== NP_001192023.1, ubiquitin-conjugating enzyme E2 variant 1 in Sus scrofa ==

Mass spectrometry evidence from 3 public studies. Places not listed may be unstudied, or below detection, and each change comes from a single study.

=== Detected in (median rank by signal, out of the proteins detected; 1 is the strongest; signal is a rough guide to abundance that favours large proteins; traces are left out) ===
- muscle satellite cells: rank 620 of 2700 (1 study)
- skeletal muscle (thigh): rank 580 of 1700 (1 study)
- skeletal muscle: rank 670 of 2100 (1 study)
- skeletal muscle (upper arm): rank 620 of 1600 (1 study)
- triceps brachii muscle: rank 490 of 950 (1 study)
- biceps femoris muscle: rank 500 of 910 (1 study)
- heart: rank 850 of 1700 (1 study)